Paracoccidioides brasiliensis PADG_03984 (D-fructose-6-phosphate amidotransferase)

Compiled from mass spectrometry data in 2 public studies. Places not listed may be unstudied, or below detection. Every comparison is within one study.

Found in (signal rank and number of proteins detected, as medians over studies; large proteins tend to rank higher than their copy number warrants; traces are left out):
yeast cells	#96 of 1200 (1 study)
cultured cells	#170 of 1800 (1 study)

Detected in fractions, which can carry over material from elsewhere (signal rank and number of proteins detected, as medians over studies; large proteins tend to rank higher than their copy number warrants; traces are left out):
cultured cells, extracellular vesicles	#110 of 660 (1 study)